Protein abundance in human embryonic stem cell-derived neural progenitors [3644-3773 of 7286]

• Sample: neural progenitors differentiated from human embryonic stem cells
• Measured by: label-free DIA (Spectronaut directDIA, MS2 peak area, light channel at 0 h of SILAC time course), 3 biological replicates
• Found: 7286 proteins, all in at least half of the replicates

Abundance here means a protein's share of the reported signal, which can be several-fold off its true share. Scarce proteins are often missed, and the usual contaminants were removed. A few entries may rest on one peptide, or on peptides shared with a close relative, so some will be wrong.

{"rank": 3644, "symbol": "EXOC7", "protein_id": "Q9UPT5", "name": "Exocyst complex component 7", "abundance (ppm)": 32}
{"rank": 3645, "symbol": "MAP2K7", "protein_id": "O14733", "name": "Dual specificity mitogen-activated protein kinase kinase 7", "abundance (ppm)": 32}
{"rank": 3646, "symbol": "FYTTD1", "protein_id": "Q96QD9", "name": "UAP56-interacting factor", "abundance (ppm)": 32}
{"rank": 3647, "symbol": "RIOK1", "protein_id": "Q9BRS2", "name": "Serine/threonine-protein kinase RIO1", "abundance (ppm)": 32}
{"rank": 3648, "symbol": "SETD2", "protein_id": "Q9BYW2", "name": "Histone-lysine N-methyltransferase SETD2", "abundance (ppm)": 32}
{"rank": 3649, "symbol": "NDUFS6", "protein_id": "O75380", "name": "NADH dehydrogenase [ubiquinone] iron-sulfur protein 6, mitochondrial", "abundance (ppm)": 32}
{"rank": 3650, "symbol": "RBM6", "protein_id": "P78332", "name": "RNA-binding protein 6", "abundance (ppm)": 32}
{"rank": 3651, "symbol": "TRIM26", "protein_id": "Q12899", "name": "Tripartite motif-containing protein 26", "abundance (ppm)": 32}
{"rank": 3652, "symbol": "RALGAPA2", "protein_id": "Q2PPJ7", "name": "Ral GTPase-activating protein subunit alpha-2", "abundance (ppm)": 32}
{"rank": 3653, "symbol": "TAOK1", "protein_id": "Q7L7X3", "name": "Serine/threonine-protein kinase TAO1", "abundance (ppm)": 32}
{"rank": 3654, "symbol": "DHRS4", "protein_id": "Q9BTZ2", "name": "Dehydrogenase/reductase SDR family member 4", "abundance (ppm)": 32}
{"rank": 3655, "symbol": "VPS11", "protein_id": "Q9H270", "name": "Vacuolar protein sorting-associated protein 11 homolog", "abundance (ppm)": 32}
{"rank": 3656, "symbol": "FIGNL1", "protein_id": "Q6PIW4", "name": "Fidgetin-like protein 1", "abundance (ppm)": 32}
{"rank": 3657, "symbol": "OGFR", "protein_id": "Q9NZT2", "name": "Opioid growth factor receptor", "abundance (ppm)": 32}
{"rank": 3658, "symbol": "DHPS", "protein_id": "P49366", "name": "Deoxyhypusine synthase", "abundance (ppm)": 32}
{"rank": 3659, "symbol": "C11orf54", "protein_id": "Q9H0W9", "name": "Ester hydrolase C11orf54", "abundance (ppm)": 32}
{"rank": 3660, "symbol": "CCNA2", "protein_id": "P20248", "name": "Cyclin-A2", "abundance (ppm)": 32}
{"rank": 3661, "symbol": "CRELD2", "protein_id": "Q6UXH1", "name": "Protein disulfide isomerase CRELD2", "abundance (ppm)": 32}
{"rank": 3662, "symbol": "SELENON", "protein_id": "Q9NZV5", "name": "Selenoprotein N", "abundance (ppm)": 32}
{"rank": 3663, "symbol": "TMEM50A", "protein_id": "O95807", "name": "Transmembrane protein 50A", "abundance (ppm)": 32}
{"rank": 3664, "symbol": "EZH2", "protein_id": "Q15910", "name": "Histone-lysine N-methyltransferase EZH2", "abundance (ppm)": 32}
{"rank": 3665, "symbol": "SVIL", "protein_id": "O95425", "name": "Supervillin", "abundance (ppm)": 32}
{"rank": 3666, "symbol": "MCL1", "protein_id": "Q07820", "name": "Induced myeloid leukemia cell differentiation protein Mcl-1", "abundance (ppm)": 32}
{"rank": 3667, "symbol": "COL2A1", "protein_id": "P02458", "name": "Collagen alpha-1(II) chain", "abundance (ppm)": 32}
{"rank": 3668, "symbol": "TBPL1", "protein_id": "P62380", "name": "TATA box-binding protein-like 1", "abundance (ppm)": 32}
{"rank": 3669, "symbol": "SMDT1", "protein_id": "Q9H4I9", "name": "Essential MCU regulator, mitochondrial", "abundance (ppm)": 32}
{"rank": 3670, "symbol": "MRPS11", "protein_id": "P82912", "name": "Small ribosomal subunit protein uS11m", "abundance (ppm)": 32}
{"rank": 3671, "symbol": "ASPSCR1", "protein_id": "Q9BZE9", "name": "Tether containing UBX domain for GLUT4", "abundance (ppm)": 32}
{"rank": 3672, "symbol": "XPC", "protein_id": "Q01831", "name": "DNA repair protein complementing XP-C cells", "abundance (ppm)": 32}
{"rank": 3673, "symbol": "METTL1", "protein_id": "Q9UBP6", "name": "tRNA (guanine-N(7)-)-methyltransferase", "abundance (ppm)": 32}
{"rank": 3674, "symbol": "TMEM167A", "protein_id": "Q8TBQ9", "name": "Protein kish-A", "abundance (ppm)": 32}
{"rank": 3675, "symbol": "RAD18", "protein_id": "Q9NS91", "name": "E3 ubiquitin-protein ligase RAD18", "abundance (ppm)": 32}
{"rank": 3676, "symbol": "WIPI2", "protein_id": "Q9Y4P8", "name": "WD repeat domain phosphoinositide-interacting protein 2", "abundance (ppm)": 32}
{"rank": 3677, "symbol": "MRPS25", "protein_id": "P82663", "name": "Small ribosomal subunit protein mS25", "abundance (ppm)": 32}
{"rank": 3678, "symbol": "SPECC1L", "protein_id": "Q69YQ0", "name": "Cytospin-A", "abundance (ppm)": 32}
{"rank": 3679, "symbol": "C8orf33", "protein_id": "Q9H7E9", "name": "UPF0488 protein C8orf33", "abundance (ppm)": 32}
{"rank": 3680, "symbol": "BORCS5", "protein_id": "Q969J3", "name": "BLOC-1-related complex subunit 5", "abundance (ppm)": 32}
{"rank": 3681, "symbol": "ASS1", "protein_id": "P00966", "name": "Argininosuccinate synthase", "abundance (ppm)": 32}
{"rank": 3682, "symbol": "ZNF185", "protein_id": "O15231", "name": "Zinc finger protein 185", "abundance (ppm)": 32}
{"rank": 3683, "symbol": "TLN2", "protein_id": "Q9Y4G6", "name": "Talin-2", "abundance (ppm)": 32}
{"rank": 3684, "symbol": "INTS4", "protein_id": "Q96HW7", "name": "Integrator complex subunit 4", "abundance (ppm)": 32}
{"rank": 3685, "symbol": "PRCC", "protein_id": "Q92733", "name": "Proline-rich protein PRCC", "abundance (ppm)": 32}
{"rank": 3686, "symbol": "SPINDOC", "protein_id": "Q9BUA3", "name": "Spindlin interactor and repressor of chromatin-binding protein", "abundance (ppm)": 32}
{"rank": 3687, "symbol": "SLC39A10", "protein_id": "Q9ULF5", "name": "Zinc transporter ZIP10", "abundance (ppm)": 32}
{"rank": 3688, "symbol": "PANK1", "protein_id": "Q8TE04", "name": "Pantothenate kinase 1", "abundance (ppm)": 32}
{"rank": 3689, "symbol": "HMOX2", "protein_id": "P30519", "name": "Heme oxygenase 2", "abundance (ppm)": 32}
{"rank": 3690, "symbol": "DNAAF10", "protein_id": "Q96MX6", "name": "Dynein axonemal assembly factor 10", "abundance (ppm)": 32}
{"rank": 3691, "symbol": "NAA35", "protein_id": "Q5VZE5", "name": "N-alpha-acetyltransferase 35, NatC auxiliary subunit", "abundance (ppm)": 32}
{"rank": 3692, "symbol": "HAUS6", "protein_id": "Q7Z4H7", "name": "HAUS augmin-like complex subunit 6", "abundance (ppm)": 32}
{"rank": 3693, "symbol": "HLCS", "protein_id": "P50747", "name": "Biotin--protein ligase", "abundance (ppm)": 32}
{"rank": 3694, "symbol": "CNIH4", "protein_id": "Q9P003", "name": "Protein cornichon homolog 4", "abundance (ppm)": 32}
{"rank": 3695, "symbol": "SCAMP3", "protein_id": "O14828", "name": "Secretory carrier-associated membrane protein 3", "abundance (ppm)": 32}
{"rank": 3696, "symbol": "GOLM1", "protein_id": "Q8NBJ4", "name": "Golgi membrane protein 1", "abundance (ppm)": 32}
{"rank": 3697, "symbol": "NAA40", "protein_id": "Q86UY6", "name": "N-alpha-acetyltransferase 40", "abundance (ppm)": 32}
{"rank": 3698, "symbol": "POLR3C", "protein_id": "Q9BUI4", "name": "DNA-directed RNA polymerase III subunit RPC3", "abundance (ppm)": 32}
{"rank": 3699, "symbol": "GLB1", "protein_id": "P16278", "name": "Beta-galactosidase", "abundance (ppm)": 32}
{"rank": 3700, "symbol": "ASAH1", "protein_id": "Q13510", "name": "Acid ceramidase", "abundance (ppm)": 32}
{"rank": 3701, "symbol": "TSR2", "protein_id": "Q969E8", "name": "Pre-rRNA-processing protein TSR2 homolog", "abundance (ppm)": 32}
{"rank": 3702, "symbol": "ACAD8", "protein_id": "Q9UKU7", "name": "Isobutyryl-CoA dehydrogenase, mitochondrial", "abundance (ppm)": 32}
{"rank": 3703, "symbol": "NDUFS7", "protein_id": "O75251", "name": "NADH dehydrogenase [ubiquinone] iron-sulfur protein 7, mitochondrial", "abundance (ppm)": 32}
{"rank": 3704, "symbol": "SYNJ2BP", "protein_id": "P57105", "name": "Synaptojanin-2-binding protein", "abundance (ppm)": 32}
{"rank": 3705, "symbol": "IVNS1ABP", "protein_id": "Q9Y6Y0", "name": "Influenza virus NS1A-binding protein", "abundance (ppm)": 32}
{"rank": 3706, "symbol": "POLR2I", "protein_id": "P36954", "name": "DNA-directed RNA polymerase II subunit RPB9", "abundance (ppm)": 32}
{"rank": 3707, "symbol": "DHRS7", "protein_id": "Q9Y394", "name": "Dehydrogenase/reductase SDR family member 7", "abundance (ppm)": 32}
{"rank": 3708, "symbol": "NSUN5", "protein_id": "Q96P11", "name": "28S rRNA (cytosine-C(5))-methyltransferase", "abundance (ppm)": 32}
{"rank": 3709, "symbol": "TNS3", "protein_id": "Q68CZ2", "name": "Tensin-3", "abundance (ppm)": 32}
{"rank": 3710, "symbol": "COMMD4", "protein_id": "Q9H0A8", "name": "COMM domain-containing protein 4", "abundance (ppm)": 32}
{"rank": 3711, "symbol": "REXO2", "protein_id": "Q9Y3B8", "name": "Oligoribonuclease, mitochondrial", "abundance (ppm)": 32}
{"rank": 3712, "symbol": "SLBP", "protein_id": "Q14493", "name": "Histone RNA hairpin-binding protein", "abundance (ppm)": 32}
{"rank": 3713, "symbol": "SDSL", "protein_id": "Q96GA7", "name": "Serine dehydratase-like", "abundance (ppm)": 32}
{"rank": 3714, "symbol": "MRM3", "protein_id": "Q9HC36", "name": "rRNA methyltransferase 3, mitochondrial", "abundance (ppm)": 32}
{"rank": 3715, "symbol": "FNDC3A", "protein_id": "Q9Y2H6", "name": "Fibronectin type-III domain-containing protein 3A", "abundance (ppm)": 32}
{"rank": 3716, "symbol": "TRIQK", "protein_id": "Q629K1", "name": "Triple QxxK/R motif-containing protein", "abundance (ppm)": 32}
{"rank": 3717, "symbol": "RFX3", "protein_id": "P48380", "name": "Transcription factor RFX3", "abundance (ppm)": 32}
{"rank": 3718, "symbol": "ABHD12", "protein_id": "Q8N2K0", "name": "Lysophosphatidylserine lipase ABHD12", "abundance (ppm)": 31}
{"rank": 3719, "symbol": "BUB1B", "protein_id": "O60566", "name": "Mitotic checkpoint serine/threonine-protein kinase BUB1 beta", "abundance (ppm)": 31}
{"rank": 3720, "symbol": "ARL4C", "protein_id": "P56559", "name": "ADP-ribosylation factor-like protein 4C", "abundance (ppm)": 31}
{"rank": 3721, "symbol": "UAP1", "protein_id": "Q16222", "name": "UDP-N-acetylhexosamine pyrophosphorylase", "abundance (ppm)": 31}
{"rank": 3722, "symbol": "PALS1", "protein_id": "Q8N3R9", "name": "Protein PALS1", "abundance (ppm)": 31}
{"rank": 3723, "symbol": "ABT1", "protein_id": "Q9ULW3", "name": "Activator of basal transcription 1", "abundance (ppm)": 31}
{"rank": 3724, "symbol": "THNSL1", "protein_id": "Q8IYQ7", "name": "Threonine synthase-like 1", "abundance (ppm)": 31}
{"rank": 3725, "symbol": "B3GAT3", "protein_id": "O94766", "name": "Galactosylgalactosylxylosylprotein 3-beta-glucuronosyltransferase 3", "abundance (ppm)": 31}
{"rank": 3726, "symbol": "SEL1L", "protein_id": "Q9UBV2", "name": "Protein sel-1 homolog 1", "abundance (ppm)": 31}
{"rank": 3727, "symbol": "TMEM41B", "protein_id": "Q5BJD5", "name": "Transmembrane protein 41B", "abundance (ppm)": 31}
{"rank": 3728, "symbol": "GLRX", "protein_id": "P35754", "name": "Glutaredoxin-1", "abundance (ppm)": 31}
{"rank": 3729, "symbol": "TGFBR1", "protein_id": "P36897", "name": "TGF-beta receptor type-1", "abundance (ppm)": 31}
{"rank": 3730, "symbol": "AGRN", "protein_id": "O00468", "name": "Agrin", "abundance (ppm)": 31}
{"rank": 3731, "symbol": "IMPACT", "protein_id": "Q9P2X3", "name": "Protein IMPACT", "abundance (ppm)": 31}
{"rank": 3732, "symbol": "MTG1", "protein_id": "Q9BT17", "name": "Mitochondrial ribosome-associated GTPase 1", "abundance (ppm)": 31}
{"rank": 3733, "symbol": "MRPL10", "protein_id": "Q7Z7H8", "name": "Large ribosomal subunit protein uL10m", "abundance (ppm)": 31}
{"rank": 3734, "symbol": "COMT", "protein_id": "P21964", "name": "Catechol O-methyltransferase", "abundance (ppm)": 31}
{"rank": 3735, "symbol": "SDF2", "protein_id": "Q99470", "name": "Stromal cell-derived factor 2", "abundance (ppm)": 31}
{"rank": 3736, "symbol": "WDR6", "protein_id": "Q9NNW5", "name": "tRNA (34-2'-O)-methyltransferase regulator WDR6", "abundance (ppm)": 31}
{"rank": 3737, "symbol": "HS2ST1", "protein_id": "Q7LGA3", "name": "Heparan sulfate 2-O-sulfotransferase 1", "abundance (ppm)": 31}
{"rank": 3738, "symbol": "MLF2", "protein_id": "Q15773", "name": "Myeloid leukemia factor 2", "abundance (ppm)": 31}
{"rank": 3739, "symbol": "CENPC", "protein_id": "Q03188", "name": "Centromere protein C", "abundance (ppm)": 31}
{"rank": 3740, "symbol": "PRPF38B", "protein_id": "Q5VTL8", "name": "Pre-mRNA-splicing factor 38B", "abundance (ppm)": 31}
{"rank": 3741, "symbol": "CERT1", "protein_id": "Q9Y5P4", "name": "Ceramide transfer protein", "abundance (ppm)": 31}
{"rank": 3742, "symbol": "EXOSC1", "protein_id": "Q9Y3B2", "name": "Exosome complex component CSL4", "abundance (ppm)": 31}
{"rank": 3743, "symbol": "AUH", "protein_id": "Q13825", "name": "Methylglutaconyl-CoA hydratase, mitochondrial", "abundance (ppm)": 31}
{"rank": 3744, "symbol": "WBP2", "protein_id": "Q969T9", "name": "WW domain-binding protein 2", "abundance (ppm)": 31}
{"rank": 3745, "symbol": "NDUFA7", "protein_id": "O95182", "name": "NADH dehydrogenase [ubiquinone] 1 alpha subcomplex subunit 7", "abundance (ppm)": 31}
{"rank": 3746, "symbol": "HOOK3", "protein_id": "Q86VS8", "name": "Protein Hook homolog 3", "abundance (ppm)": 31}
{"rank": 3747, "symbol": "MRPS30", "protein_id": "Q9NP92", "name": "Large ribosomal subunit protein mL65", "abundance (ppm)": 31}
{"rank": 3748, "symbol": "DCUN1D1", "protein_id": "Q96GG9", "name": "DCN1-like protein 1", "abundance (ppm)": 31}
{"rank": 3749, "symbol": "TWSG1", "protein_id": "Q9GZX9", "name": "Twisted gastrulation protein homolog 1", "abundance (ppm)": 31}
{"rank": 3750, "symbol": "MEX3A", "protein_id": "A1L020", "name": "RNA-binding protein MEX3A", "abundance (ppm)": 31}
{"rank": 3751, "symbol": "MRPL2", "protein_id": "Q5T653", "name": "Large ribosomal subunit protein uL2m", "abundance (ppm)": 31}
{"rank": 3752, "symbol": "JTB", "protein_id": "O76095", "name": "Protein JTB", "abundance (ppm)": 31}
{"rank": 3753, "symbol": "FBN2", "protein_id": "P35556", "name": "Fibrillin-2", "abundance (ppm)": 31}
{"rank": 3754, "symbol": "RP2", "protein_id": "O75695", "name": "Protein XRP2", "abundance (ppm)": 31}
{"rank": 3755, "symbol": "MED17", "protein_id": "Q9NVC6", "name": "Mediator of RNA polymerase II transcription subunit 17", "abundance (ppm)": 31}
{"rank": 3756, "symbol": "CLGN", "protein_id": "O14967", "name": "Calmegin", "abundance (ppm)": 31}
{"rank": 3757, "symbol": "MED29", "protein_id": "Q9NX70", "name": "Mediator of RNA polymerase II transcription subunit 29", "abundance (ppm)": 31}
{"rank": 3758, "symbol": "CNPY4", "protein_id": "Q8N129", "name": "Protein canopy homolog 4", "abundance (ppm)": 31}
{"rank": 3759, "symbol": "PIP5K1A", "protein_id": "Q99755", "name": "Phosphatidylinositol 4-phosphate 5-kinase type-1 alpha", "abundance (ppm)": 31}
{"rank": 3760, "symbol": "SCD5", "protein_id": "Q86SK9", "name": "Stearoyl-CoA desaturase 5", "abundance (ppm)": 31}
{"rank": 3761, "symbol": "PIGT", "protein_id": "Q969N2", "name": "GPI-anchor transamidase component PIGT", "abundance (ppm)": 31}
{"rank": 3762, "symbol": "SBNO1", "protein_id": "A3KN83", "name": "Protein strawberry notch homolog 1", "abundance (ppm)": 31}
{"rank": 3763, "symbol": "RNASEH2C", "protein_id": "Q8TDP1", "name": "Ribonuclease H2 subunit C", "abundance (ppm)": 31}
{"rank": 3764, "symbol": "VPS51", "protein_id": "Q9UID3", "name": "Vacuolar protein sorting-associated protein 51 homolog", "abundance (ppm)": 31}
{"rank": 3765, "symbol": "ANKRD28", "protein_id": "O15084", "name": "Serine/threonine-protein phosphatase 6 regulatory ankyrin repeat subunit A", "abundance (ppm)": 31}
{"rank": 3766, "symbol": "SPAG5", "protein_id": "Q96R06", "name": "Sperm-associated antigen 5", "abundance (ppm)": 31}
{"rank": 3767, "symbol": "CCDC43", "protein_id": "Q96MW1", "name": "Coiled-coil domain-containing protein 43", "abundance (ppm)": 31}
{"rank": 3768, "symbol": "HAUS5", "protein_id": "O94927", "name": "HAUS augmin-like complex subunit 5", "abundance (ppm)": 31}
{"rank": 3769, "symbol": "RAP1BL", "protein_id": "A6NIZ1", "name": "Ras-related protein Rap-1b-like protein", "abundance (ppm)": 31}
{"rank": 3770, "symbol": "RPUSD2", "protein_id": "Q8IZ73", "name": "Pseudouridylate synthase RPUSD2", "abundance (ppm)": 31}
{"rank": 3771, "symbol": "EP300", "protein_id": "Q09472", "name": "Histone acetyltransferase p300", "abundance (ppm)": 31}
{"rank": 3772, "symbol": "RFT1", "protein_id": "Q96AA3", "name": "Man(5)GlcNAc(2)-PP-dolichol translocation protein RFT1", "abundance (ppm)": 31}
{"rank": 3773, "symbol": "AURKB", "protein_id": "Q96GD4", "name": "Aurora kinase B", "abundance (ppm)": 31}